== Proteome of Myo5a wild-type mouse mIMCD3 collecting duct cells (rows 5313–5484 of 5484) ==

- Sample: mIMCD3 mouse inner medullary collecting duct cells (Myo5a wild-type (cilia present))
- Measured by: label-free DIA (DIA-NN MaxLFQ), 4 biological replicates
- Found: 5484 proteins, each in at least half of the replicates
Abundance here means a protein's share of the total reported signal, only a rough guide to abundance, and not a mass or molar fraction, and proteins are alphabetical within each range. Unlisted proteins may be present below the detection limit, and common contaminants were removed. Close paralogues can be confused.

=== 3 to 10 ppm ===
{"symbol": "Abcd1", "protein_id": "P48410", "name": "ATP-binding cassette sub-family D member 1"}
{"symbol": "Akr1c13", "protein_id": "Q8VC28", "name": "Aldo-keto reductase family 1 member C13"}
{"symbol": "Ankrd26", "protein_id": "Q811D2", "name": "Ankyrin repeat domain-containing protein 26"}
{"symbol": "Ap5z1", "protein_id": "Q3U829", "name": "AP-5 complex subunit zeta-1"}
{"symbol": "Arfgef3", "protein_id": "Q3UGY8", "name": "Brefeldin A-inhibited guanine nucleotide-exchange protein 3"}
{"symbol": "Arid3a", "protein_id": "Q62431", "name": "AT-rich interactive domain-containing protein 3A"}
{"symbol": "Atat1", "protein_id": "Q8K341", "name": "Alpha-tubulin N-acetyltransferase 1"}
{"symbol": "Atpsckmt", "protein_id": "Q9D1Z3", "name": "ATP synthase subunit C lysine N-methyltransferase"}
{"symbol": "Atxn1", "protein_id": "P54254", "name": "Ataxin-1"}
{"symbol": "Bap1", "protein_id": "Q99PU7", "name": "Ubiquitin carboxyl-terminal hydrolase BAP1"}
{"symbol": "Bbs2", "protein_id": "Q9CWF6", "name": "BBSome complex member BBS2"}
{"symbol": "Bltp1", "protein_id": "A2AAE1", "name": "Bridge-like lipid transfer protein family member 1"}
{"symbol": "Bmp1", "protein_id": "P98063", "name": "Bone morphogenetic protein 1"}
{"symbol": "Brwd3", "protein_id": "A2AHJ4", "name": "Bromodomain and WD repeat-containing protein 3"}
{"symbol": "Btbd9", "protein_id": "Q8C726", "name": "BTB/POZ domain-containing protein 9"}
{"symbol": "Bub1", "protein_id": "O08901", "name": "Mitotic checkpoint serine/threonine-protein kinase BUB1"}
{"symbol": "Cdan1", "protein_id": "Q8CC12", "name": "Codanin-1"}
{"symbol": "Cdh13", "protein_id": "Q9WTR5", "name": "Cadherin-13"}
{"symbol": "Cep112", "protein_id": "Q5PR68", "name": "Centrosomal protein of 112 kDa"}
{"symbol": "Cep41", "protein_id": "Q99NF3", "name": "Centrosomal protein of 41 kDa"}
{"symbol": "Cep68", "protein_id": "Q8C0D9", "name": "Centrosomal protein of 68 kDa"}
{"symbol": "Cnksr3", "protein_id": "Q8BMA3", "name": "Connector enhancer of kinase suppressor of ras 3"}
{"symbol": "Ctu1", "protein_id": "Q99J10", "name": "Cytoplasmic tRNA 2-thiolation protein 1"}
{"symbol": "Cybc1", "protein_id": "Q3TYS2", "name": "Cytochrome b-245 chaperone 1"}
{"symbol": "Dennd2a", "protein_id": "Q8C4S8", "name": "DENN domain-containing protein 2A"}
{"symbol": "Dlg5", "protein_id": "E9Q9R9", "name": "Disks large homolog 5"}
{"symbol": "Dnajc21", "protein_id": "E9Q8D0", "name": "DnaJ homolog subfamily C member 21"}
{"symbol": "Dnttip1", "protein_id": "Q99LB0", "name": "Deoxynucleotidyltransferase terminal-interacting protein 1"}
{"symbol": "Ercc4", "protein_id": "Q9QZD4", "name": "DNA repair endonuclease XPF"}
{"symbol": "Faap20", "protein_id": "Q3UN58", "name": "Fanconi anemia core complex-associated protein 20"}
{"symbol": "Fem1b", "protein_id": "Q9Z2G0", "name": "Protein fem-1 homolog B"}
{"symbol": "Fhip1b", "protein_id": "Q3U2I3", "name": "FHF complex subunit HOOK-interacting protein 1B"}
{"symbol": "Gabpb1", "protein_id": "Q00420", "name": "GA-binding protein subunit beta-1"}
{"symbol": "Gtf2h4", "protein_id": "O70422", "name": "General transcription factor IIH subunit 4"}
{"symbol": "Hdac5", "protein_id": "Q9Z2V6", "name": "Histone deacetylase 5"}
{"symbol": "Hnf1b", "protein_id": "P27889", "name": "Hepatocyte nuclear factor 1-beta"}
{"symbol": "Hps5", "protein_id": "P59438", "name": "BLOC-2 complex member HPS5"}
{"symbol": "Hycc1", "protein_id": "Q6P9N1", "name": "Hyccin"}
{"symbol": "Iba57", "protein_id": "Q8CAK1", "name": "Iron-sulfur cluster assembly factor IBA57, mitochondrial"}
{"symbol": "Ice1", "protein_id": "E9Q286", "name": "Little elongation complex subunit 1"}
{"symbol": "Ifih1", "protein_id": "Q8R5F7", "name": "Interferon-induced helicase C domain-containing protein 1"}
{"symbol": "Ino80d", "protein_id": "Q66JY2", "name": "INO80 complex subunit D"}
{"symbol": "Lpcat1", "protein_id": "Q3TFD2", "name": "Lysophosphatidylcholine acyltransferase 1"}
{"symbol": "Lpcat2", "protein_id": "Q8BYI6", "name": "Lysophosphatidylcholine acyltransferase 2"}
{"symbol": "Lrrc75a", "protein_id": "Q7TSF4", "name": "Leucine-rich repeat-containing protein 75A"}
{"symbol": "Mafk", "protein_id": "Q61827", "name": "Transcription factor MafK"}
{"symbol": "Map3k4", "protein_id": "O08648", "name": "Mitogen-activated protein kinase kinase kinase 4"}
{"symbol": "Mif4gd", "protein_id": "Q3UBZ5", "name": "MIF4G domain-containing protein"}
{"symbol": "Mindy2", "protein_id": "Q6PDI6", "name": "Ubiquitin carboxyl-terminal hydrolase MINDY-2"}
{"symbol": "Mrps17", "protein_id": "Q9CQE3", "name": "Small ribosomal subunit protein uS17m"}
{"symbol": "Mtg1", "protein_id": "Q8R2R6", "name": "Mitochondrial ribosome-associated GTPase 1"}
{"symbol": "Ncln", "protein_id": "Q8VCM8", "name": "BOS complex subunit NCLN"}
{"symbol": "Ndst1", "protein_id": "Q3UHN9", "name": "Bifunctional heparan sulfate N-deacetylase/N-sulfotransferase 1"}
{"symbol": "Nepro", "protein_id": "Q8R2U2", "name": "Nucleolus and neural progenitor protein"}
{"symbol": "Nsun6", "protein_id": "Q7TS68", "name": "tRNA (cytosine(72)-C(5))-methyltransferase NSUN6"}
{"symbol": "Ocln", "protein_id": "Q61146", "name": "Occludin"}
{"symbol": "Osbpl10", "protein_id": "S4R1M9", "name": "Oxysterol-binding protein-related protein 10"}
{"symbol": "P3h2", "protein_id": "Q8CG71", "name": "Prolyl 3-hydroxylase 2"}
{"symbol": "Polr1e", "protein_id": "Q8K202", "name": "DNA-directed RNA polymerase I subunit RPA49"}
{"symbol": "Ppp1r13b", "protein_id": "Q62415", "name": "Apoptosis-stimulating of p53 protein 1"}
{"symbol": "Prkaa2", "protein_id": "Q8BRK8", "name": "5'-AMP-activated protein kinase catalytic subunit alpha-2"}
{"symbol": "Prkce", "protein_id": "P16054", "name": "Protein kinase C epsilon type"}
{"symbol": "Pstpip2", "protein_id": "Q99M15", "name": "Proline-serine-threonine phosphatase-interacting protein 2"}
{"symbol": "Ptrh1", "protein_id": "Q8BW00", "name": "Probable peptidyl-tRNA hydrolase"}
{"symbol": "Q8BGC1", "protein_id": "Q8BGC1", "name": "UPF0489 protein C5orf22 homolog"}
{"symbol": "Rap1gap", "protein_id": "A2ALS5", "name": "Rap1 GTPase-activating protein 1"}
{"symbol": "Rb1", "protein_id": "P13405", "name": "Retinoblastoma-associated protein"}
{"symbol": "Rhbdf2", "protein_id": "Q80WQ6", "name": "Inactive rhomboid protein 2"}
{"symbol": "Rubcn", "protein_id": "Q80U62", "name": "Run domain Beclin-1-interacting and cysteine-rich domain-containing protein"}
{"symbol": "Samd4b", "protein_id": "Q80XS6", "name": "Protein Smaug homolog 2"}
{"symbol": "Sash1", "protein_id": "P59808", "name": "SAM and SH3 domain-containing protein 1"}
{"symbol": "Scrn3", "protein_id": "Q3TMH2", "name": "Secernin-3"}
{"symbol": "Sema4d", "protein_id": "O09126", "name": "Semaphorin-4D"}
{"symbol": "Sh2b1", "protein_id": "Q91ZM2", "name": "SH2B adapter protein 1"}
{"symbol": "Sh2d4a", "protein_id": "Q9D7V1", "name": "SH2 domain-containing protein 4A"}
{"symbol": "Sim2", "protein_id": "Q61079", "name": "Single-minded homolog 2"}
{"symbol": "Snx8", "protein_id": "Q8CFD4", "name": "Sorting nexin-8"}
{"symbol": "Soat1", "protein_id": "Q61263", "name": "Sterol O-acyltransferase 1"}
{"symbol": "Sp1", "protein_id": "O89090", "name": "Transcription factor Sp1"}
{"symbol": "Srek1ip1", "protein_id": "Q4V9W2", "name": "Protein SREK1IP1"}
{"symbol": "Stard9", "protein_id": "Q80TF6", "name": "StAR-related lipid transfer protein 9"}
{"symbol": "Ston2", "protein_id": "Q8BZ60", "name": "Stonin-2"}
{"symbol": "Tank", "protein_id": "P70347", "name": "TRAF family member-associated NF-kappa-B activator"}
{"symbol": "Tep1", "protein_id": "P97499", "name": "Telomerase protein component 1"}
{"symbol": "Tepsin", "protein_id": "Q3U3N6", "name": "AP-4 complex accessory subunit Tepsin"}
{"symbol": "Tgfbr3", "protein_id": "O88393", "name": "Transforming growth factor beta receptor type 3"}
{"symbol": "Topors", "protein_id": "Q80Z37", "name": "E3 ubiquitin-protein ligase Topors"}
{"symbol": "Tsc1", "protein_id": "Q9EP53", "name": "Hamartin"}
{"symbol": "Tspan4", "protein_id": "Q9DCK3", "name": "Tetraspanin-4"}
{"symbol": "Tti1", "protein_id": "Q91V83", "name": "TELO2-interacting protein 1 homolog"}
{"symbol": "Tuft1", "protein_id": "O08970", "name": "Tuftelin"}
{"symbol": "Tusc3", "protein_id": "Q8BTV1", "name": "Dolichyl-diphosphooligosaccharide--protein glycosyltransferase subunit TUSC3"}
{"symbol": "Vipas39", "protein_id": "Q8BGQ1", "name": "Spermatogenesis-defective protein 39 homolog"}
{"symbol": "Zer1", "protein_id": "Q80ZJ6", "name": "Protein zer-1 homolog"}

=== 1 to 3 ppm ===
{"symbol": "Adgre5", "protein_id": "Q9Z0M6", "protein": "Adhesion G protein-coupled receptor E5"}
{"symbol": "Ankrd13a", "protein_id": "Q80UP5", "protein": "Ankyrin repeat domain-containing protein 13A"}
{"symbol": "Ark2n", "protein_id": "Q8BH50", "protein": "Protein ARK2N"}
{"symbol": "Asap2", "protein_id": "Q7SIG6", "protein": "Arf-GAP with SH3 domain, ANK repeat and PH domain-containing protein 2"}
{"symbol": "Bcl9l", "protein_id": "Q67FY2", "protein": "B-cell CLL/lymphoma 9-like protein"}
{"symbol": "Cacnb3", "protein_id": "P54285", "protein": "Voltage-dependent L-type calcium channel subunit beta-3"}
{"symbol": "Cbfa2t2", "protein_id": "O70374", "protein": "Protein CBFA2T2"}
{"symbol": "Cep162", "protein_id": "Q6ZQ06", "protein": "Centrosomal protein of 162 kDa"}
{"symbol": "Cep85", "protein_id": "Q8BMK0", "protein": "Centrosomal protein of 85 kDa"}
{"symbol": "Cpt1a", "protein_id": "P97742", "protein": "Carnitine O-palmitoyltransferase 1, liver isoform"}
{"symbol": "Ctif", "protein_id": "Q6PEE2", "protein": "CBP80/20-dependent translation initiation factor"}
{"symbol": "Dcun1d2", "protein_id": "Q8BZJ7", "protein": "DCN1-like protein 2"}
{"symbol": "Dennd1b", "protein_id": "Q3U1T9", "protein": "DENN domain-containing protein 1B"}
{"symbol": "Dync2h1", "protein_id": "Q45VK7", "protein": "Cytoplasmic dynein 2 heavy chain 1"}
{"symbol": "Efcab7", "protein_id": "Q8VDY4", "protein": "EF-hand calcium-binding domain-containing protein 7"}
{"symbol": "Ephb2", "protein_id": "P54763", "protein": "Ephrin type-B receptor 2"}
{"symbol": "Ero1b", "protein_id": "Q8R2E9", "protein": "ERO1-like protein beta"}
{"symbol": "Etfrf1", "protein_id": "Q91V16", "protein": "Electron transfer flavoprotein regulatory factor 1"}
{"symbol": "Foxo1", "protein_id": "Q9R1E0", "protein": "Forkhead box protein O1"}
{"symbol": "Fras1", "protein_id": "Q80T14", "protein": "Extracellular matrix organizing protein FRAS1"}
{"symbol": "Gmpr", "protein_id": "Q9DCZ1", "protein": "GMP reductase 1"}
{"symbol": "Gpalpp1", "protein_id": "Q69ZC8", "protein": "GPALPP motifs-containing protein 1"}
{"symbol": "Ift81", "protein_id": "O35594", "protein": "Intraflagellar transport protein 81 homolog"}
{"symbol": "Kiaa1328", "protein_id": "Q6NZK5", "protein": "Protein hinderin"}
{"symbol": "Kifc3", "protein_id": "O35231", "protein": "Kinesin-like protein KIFC3"}
{"symbol": "Lemd2", "protein_id": "Q6DVA0", "protein": "LEM domain-containing protein 2"}
{"symbol": "Lemd3", "protein_id": "Q9WU40", "protein": "Inner nuclear membrane protein Man1"}
{"symbol": "Lrp6", "protein_id": "O88572", "protein": "Low-density lipoprotein receptor-related protein 6"}
{"symbol": "Maco1", "protein_id": "Q7TQE6", "protein": "Macoilin"}
{"symbol": "Mib2", "protein_id": "Q8R516", "protein": "E3 ubiquitin-protein ligase MIB2"}
{"symbol": "Morc2a", "protein_id": "Q69ZX6", "protein": "ATPase MORC2A"}
{"symbol": "Mtcl2", "protein_id": "E1U8D0", "protein": "Microtubule cross-linking factor 2"}
{"symbol": "Ndel1", "protein_id": "Q9ERR1", "protein": "Nuclear distribution protein nudE-like 1"}
{"symbol": "Optn", "protein_id": "Q8K3K8", "protein": "Optineurin"}
{"symbol": "Pabir1", "protein_id": "Q9DB52", "protein": "P2R1A-PPP2R2A-interacting phosphatase regulator 1"}
{"symbol": "Pdxk", "protein_id": "Q8K183", "protein": "Pyridoxal kinase"}
{"symbol": "Pla2g7", "protein_id": "Q60963", "protein": "Platelet-activating factor acetylhydrolase"}
{"symbol": "Plau", "protein_id": "P06869", "protein": "Urokinase-type plasminogen activator"}
{"symbol": "Plcb1", "protein_id": "Q9Z1B3", "protein": "1-phosphatidylinositol 4,5-bisphosphate phosphodiesterase beta-1"}
{"symbol": "Pld2", "protein_id": "P97813", "protein": "Phospholipase D2"}
{"symbol": "Poc1a", "protein_id": "Q8JZX3", "protein": "POC1 centriolar protein homolog A"}
{"symbol": "Prr12", "protein_id": "E9PYL2", "protein": "Proline-rich protein 12"}
{"symbol": "Prss8", "protein_id": "Q9ESD1", "protein": "Prostasin"}
{"symbol": "Ptp4a2", "protein_id": "O70274", "protein": "Protein tyrosine phosphatase type IVA 2"}
{"symbol": "Rbl2", "protein_id": "Q64700", "protein": "Retinoblastoma-like protein 2"}
{"symbol": "Rdh10", "protein_id": "Q8VCH7", "protein": "Retinol dehydrogenase 10"}
{"symbol": "Rhbdf1", "protein_id": "Q6PIX5", "protein": "Inactive rhomboid protein 1"}
{"symbol": "Rnf121", "protein_id": "Q8R1Z9", "protein": "E3 ubiquitin ligase Rnf121"}
{"symbol": "Rnf14", "protein_id": "Q9JI90", "protein": "E3 ubiquitin-protein ligase RNF14"}
{"symbol": "Rnf168", "protein_id": "Q80XJ2", "protein": "E3 ubiquitin-protein ligase RNF168"}
{"symbol": "Ropn1l", "protein_id": "Q9EQ00", "protein": "Ropporin-1-like protein"}
{"symbol": "Selenoo", "protein_id": "Q9DBC0", "protein": "Protein adenylyltransferase SelO, mitochondrial"}
{"symbol": "Setd1b", "protein_id": "Q8CFT2", "protein": "Histone-lysine N-methyltransferase SETD1B"}
{"symbol": "Sinhcaf", "protein_id": "Q8C8M1", "protein": "SIN3-HDAC complex-associated factor"}
{"symbol": "Stk10", "protein_id": "O55098", "protein": "Serine/threonine-protein kinase 10"}
{"symbol": "Syde1", "protein_id": "Q9DBZ9", "protein": "Rho GTPase-activating protein SYDE1"}
{"symbol": "Taf1c", "protein_id": "Q6PDZ2", "protein": "TATA box-binding protein-associated factor RNA polymerase I subunit C"}
{"symbol": "Taf8", "protein_id": "Q9EQH4", "protein": "Transcription initiation factor TFIID subunit 8"}
{"symbol": "Tex9", "protein_id": "Q9D845", "protein": "Testis-expressed protein 9"}
{"symbol": "Tlk1", "protein_id": "Q8C0V0", "protein": "Serine/threonine-protein kinase tousled-like 1"}
{"symbol": "Tnfaip2", "protein_id": "Q61333", "protein": "Tumor necrosis factor alpha-induced protein 2"}
{"symbol": "Traf5", "protein_id": "P70191", "protein": "TNF receptor-associated factor 5"}
{"symbol": "Ttc23", "protein_id": "Q8CHY7", "protein": "Tetratricopeptide repeat protein 23"}
{"symbol": "Tut4", "protein_id": "B2RX14", "protein": "Terminal uridylyltransferase 4"}
{"symbol": "Upp1", "protein_id": "P52624", "protein": "Uridine phosphorylase 1"}
{"symbol": "Vasn", "protein_id": "Q9CZT5", "protein": "Vasorin"}
{"symbol": "Xylt2", "protein_id": "Q9EPL0", "protein": "Xylosyltransferase 2"}
{"symbol": "Zdhhc21", "protein_id": "Q9D270", "protein": "Palmitoyltransferase ZDHHC21"}
{"symbol": "Zfand6", "protein_id": "Q9DCH6", "protein": "AN1-type zinc finger protein 6"}
{"symbol": "Znf830", "protein_id": "Q8R1N0", "protein": "Zinc finger protein 830"}

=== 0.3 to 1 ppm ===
{"gene": "Adgrl1", "accession": "Q80TR1", "protein": "Adhesion G protein-coupled receptor L1"}
{"gene": "Arhgef10", "accession": "Q8C033", "protein": "Rho guanine nucleotide exchange factor 10"}
{"gene": "Ldlrap1", "accession": "Q8C142", "protein": "Low density lipoprotein receptor adapter protein 1"}
{"gene": "Pdss1", "accession": "Q33DR2", "protein": "All trans-polyprenyl-diphosphate synthase PDSS1"}
{"gene": "Ppp1r1b", "accession": "Q60829", "protein": "Protein phosphatase 1 regulatory subunit 1B"}
{"gene": "Rab27b", "accession": "Q99P58", "protein": "Ras-related protein Rab-27B"}
{"gene": "Trappc14", "accession": "Q3UTZ3", "protein": "Trafficking protein particle complex subunit 14"}
{"gene": "Zfp28", "accession": "P10078", "protein": "Zinc finger protein 28"}